**CCDC115 (Coiled-coil domain containing 115) in Sus scrofa [A0A287A361]**

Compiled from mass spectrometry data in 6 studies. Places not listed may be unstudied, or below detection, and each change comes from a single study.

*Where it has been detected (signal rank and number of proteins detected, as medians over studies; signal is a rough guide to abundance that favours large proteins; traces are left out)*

• skeletal muscle [#1100 of 3000 (1 study)]
• pituitary gland [#2800 of 6400 (1 study)]
• duodenum [#2100 of 3500 (1 study)]
• pancreas [#3800 of 6500 (2 studies, 3100 to 4400)]
• pancreatic ductal organoids [#5400 of 8300 (1 study)]